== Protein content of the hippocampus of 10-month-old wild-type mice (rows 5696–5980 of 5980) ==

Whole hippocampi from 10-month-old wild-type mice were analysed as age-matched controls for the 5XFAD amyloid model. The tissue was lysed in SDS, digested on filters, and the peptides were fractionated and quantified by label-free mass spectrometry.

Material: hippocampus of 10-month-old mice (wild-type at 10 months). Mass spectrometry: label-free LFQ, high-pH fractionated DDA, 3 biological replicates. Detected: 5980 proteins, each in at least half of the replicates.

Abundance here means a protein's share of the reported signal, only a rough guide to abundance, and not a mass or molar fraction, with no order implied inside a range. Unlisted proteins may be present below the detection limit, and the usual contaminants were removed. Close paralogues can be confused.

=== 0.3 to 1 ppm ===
Akap8 [Q9DBR0]; Amot [Q8VHG2]; Ano6 [Q6P9J9]; Antkmt [Q501J2]; Apobec3 [Q99J72]; Apobr [Q8VBT6]; Aqr [Q8CFQ3]; Arap1 [Q4LDD4]; Asic2 [Q925H0]; Bod1 [Q5SQY2]; Ca5b [Q9QZA0]; Casp1 [P29452]; Casp8 [O89110]; Casq2 [O09161]; Cbln4 [Q8BME9]; Cc2d1b [Q8BRN9]; Cd109 [Q8R422]; Cdc123 [Q8CII2]; Cdc27 [A2A6Q5]; Cdc73 [Q8JZM7]; Cdk1 [P11440]; Cdk2 [P97377]; Cdk9 [Q99J95]; Cmtm3 [Q99LJ5]; Cobll1 [Q3UMF0]; Col5a2 [Q3U962]; Coro6 [Q920M5].
Crlf3 [Q9Z2L7]; Ctr9 [Q62018]; Cwc22 [Q8C5N3]; Cyp20a1 [Q8BKE6]; Dcaf13 [Q6PAC3]; Dcn [P28654]; Ddx56 [Q9D0R4]; Dennd6b [Q9D9V7]; Dera [Q91YP3]; Dhx38 [Q80X98]; Dnajc2 [P54103]; Dnmt3a [O88508]; Dnttip2 [Q8R2M2]; Dock2 [Q8C3J5]; Dock8 [Q8C147]; Dohh [Q99LN9]; Dpf2 [Q61103]; Epb41l4b [Q9JMC8]; Esam [Q925F2]; Exosc4 [Q921I9]; Exosc7 [Q9D0M0]; Fam185a [Q7TPD2]; Fem1b [Q9Z2G0]; Fen1 [P39749]; Fndc3b [Q6NWW9]; Galnt2 [Q6PB93]; Gatad2a [Q8CHY6].
Gemin4 [Q8K1K1]; Ggt5 [Q9Z2A9]; Gm15091 [B1AZM2]; Grid2 [Q61625]; Gsdmd [Q9D8T2]; Gtf2b [P62915]; Gtf2e1 [Q9D0D5]; Gtf2e2 [Q9D902]; Gtpbp4 [Q99ME9]; H2-K1 [P01901]; Heatr3 [Q8BQM4]; Hmbs [P22907]; Hmgb2 [P30681]; Hykk [Q5U5V2]; Ifi202 [Q9R002]; Igf2bp3 [Q9CPN8]; Inpp5d [Q9ES52]; Ints1 [Q6P4S8]; Itga2 [Q62469]; Itga5 [P11688]; Kcnh1 [Q60603]; Kdm1a [Q6ZQ88]; Kxd1 [E9Q4P0]; Lgals3 [P16110]; Lig1 [P37913]; Lonp2 [Q9DBN5]; Lrfn5 [Q8BXA0].
Lrrfip1 [Q3UZ39]; Lss [Q8BLN5]; Magea13 [Q99PA7]; Manba [Q8K2I4]; Map3k20 [Q9ESL4]; Mb21d2 [Q8C525]; Mcm5 [P49718]; Mcm7 [Q61881]; Mdn1 [J3QMC5]; Mnat1 [P51949]; Mroh1 [E0CZ22]; Msh6 [P54276]; Myo1e [E9Q634]; Myo1g [Q5SUA5]; Myof [Q69ZN7]; Nfkb2 [Q9WTK5]; Nle1 [Q8VEJ4]; Nmd3 [Q99L48]; Nob1 [Q8BW10]; Noc3l [Q8VI84]; Nol6 [Q8R5K4]; Nol9 [Q3TZX8]; Nop2 [E9QN31]; Nudt8 [Q9CR24]; Oas3 [Q8VI93]; P4ha2 [Q60716]; Pcna [P17918].
Pcnx3 [Q8VI59]; Pcsk1 [P63239]; Pdcd11 [Q6NS46]; Phf6 [Q9D4J7]; Phka2 [Q8BWJ3]; Phlda3 [Q9WV95]; Pnpla7 [A2AJ88]; Pofut2 [Q8VHI3]; Pola2 [P33611]; Polr2c [P97760]; Pop1 [Q9D4G5]; Ppfibp1 [Q8C8U0]; Ppp1r14b [Q62084]; Ppp1r3g [Q9CW07]; Ppp2r1b [Q7TNP2]; Ppp4r2 [Q0VGB7]; Ppp4r3a [Q6P2K6]; Prc1 [G3UWQ7]; Ptgr1 [Q91YR9]; Ptgs1 [P22437]; Pus1 [Q9WU56]; Rab32 [Q9CZE3]; Rad21 [A1L367]; Rassf2 [Q8BMS9]; Rassf4 [Q8CB96]; Rbpj [P31266]; Rcor1 [Q8CFE3].
Rhox5 [P52651]; Rims4 [P60191]; Rnf213 [E9Q555]; Rpp30 [O88796]; Rps4l [Q3V1Z5]; Rrp7a [Q9D1C9]; Rrp9 [Q91WM3]; Rsf1 [E9PWW9]; S100a10 [P08207]; Scap [Q6GQT6]; Shmt1 [P50431]; Shtn1 [Q8K2Q9]; Sin3a [Q60520]; Slc25a26 [Q5U680]; Slc35f6 [Q8VE96]; Smc2 [Q8CG48]; Snx10 [Q9CWT3]; Snx24 [Q9CRB0]; Spg21 [Q9CQC8]; Stk26 [Q99JT2]; Stxbp2 [Q64324]; Sugct [Q7TNE1]; Swap70 [Q6A028]; Tapbp [Q9R233]; Tbl3 [Q8C4J7]; Tcirg1 [Q9JHF5]; Tes [P47226].
Tia1 [Q8CII5]; Tlr2 [Q9QUN7]; Tmem132e [Q6IEE6]; Tmem200a [Q8C817]; Tprkb [Q8QZZ7]; Tpx2 [A2APB8]; Trim36 [Q80WG7]; Trmt2a [Q8BNV1]; Trmt6 [Q8CE96]; Trpc4 [Q9QUQ5]; Txnip [Q8BG60]; Ugt1a6 [Q64435]; Uhrf1 [Q8VDF2]; Unc45a [Q99KD5]; Utp14a [Q640M1]; Utp18 [Q5SSI6]; Vav1 [P27870]; Vwf [Q8CIZ8]; Was [P70315]; Wdhd1 [P59328]; Wdr75 [Q3U821]; Xdh [Q00519]; Xrcc6 [P23475]; Zc3hav1 [Q3UPF5].

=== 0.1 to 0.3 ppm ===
Acod1 [P54987]; Ahnak2 [Q3URZ6]; Aldh1l2 [Q8K009]; Anxa1 [P10107]; Bms1 [Q6PGF5]; Brix1 [Q9DCA5]; Bysl [O54825]; Camk1g [Q91VB2]; Cand2 [Q6ZQ73]; Casp3 [P70677]; Colgalt1 [Q8K297]; Crtap [Q9CYD3]; Ctsz [Q9WUU7]; Ddx18 [Q8K363]; Ddx27 [Q921N6]; Ddx39a [Q8VDW0]; Dis3 [Q9CSH3]; Dnmt1 [P13864]; env [Q60589]; Exosc10 [P56960]; Far1 [Q922J9]; Fkbp9 [Q9Z247]; Flnc [Q8VHX6]; Ftsj3 [Q9DBE9].
gag-pol [Q1W5W7]; Galnt1 [O08912]; Gla [P51569]; Gnl3 [Q8CI11]; Gusb [P12265]; Hat1 [Q8BY71]; Hcls1 [P49710]; Heatr1 [G3X9B1]; Hk3 [Q3TRM8]; Icam1 [Q3THH5]; Kif11 [Q6P9P6]; Kpna2 [P52293]; Lyar [Q08288]; Mcm3 [P25206]; Mcm4 [P49717]; Micall2 [Q3TN34]; Myo5b [P21271]; Nasp [Q99MD9]; Nat10 [Q8K224]; Ncapd2 [Q8K2Z4]; Ncapg [E9PWG6]; Ncf2 [O70145]; Nek1 [P51954]; Niban1 [Q3UW53].
Nifk [Q91VE6]; Nop14 [Q8R3N1]; Nt5dc2 [Q91X76]; Nub1 [P54729]; Nup88 [Q8CEC0]; Nvl [Q9DBY8]; Papola [Q61183]; Pes1 [Q9EQ61]; Phip [Q8VDD9]; Plekho2 [Q8K124]; Plod1 [Q9R0E2]; Plod3 [Q9R0E1]; Ppan [Q91YU8]; Ppfibp2 [O35711]; Ptpn6 [P29351]; Pwp2 [Q8BU03]; Gag-Pol polyprotein (Q1KYM2); Rad50 [P70388]; Raver1 [Q9CW46]; Rfc1 [P35601]; Rfc3 [Q8R323]; Rif1 [J7I1C3]; Riox2 [Q8CD15]; Rpf2 [Q9JJ80].
Rrm1 [P07742]; Rrp1 [P56183]; Scpep1 [Q920A5]; Siglec1 [Q62230]; Sparc [P07214]; Sqle [P52019]; Syk [P48025]; Trim25 [Q61510]; Ugdh [O70475]; Utp15 [Q8C7V3]; Utp20 [Q5XG71]; Utp6 [Q8VCY6]; Wdr12 [Q9JJA4]; Wdr43 [Q6ZQL4].

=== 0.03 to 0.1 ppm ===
Col3a1 [P08121]; Fabp4 [P04117]; Gpnmb [Q99P91]; H2-D1 [P01899]; Mcm2 [P97310]; Mcm6 [P97311]; Ncf4 [P97369]; Pcolce [Q61398]; Pla2g4a [P47713]; Plcg2 [Q8CIH5]; Plek [Q9JHK5]; Pum3 [Q8BKS9]; Th [P24529].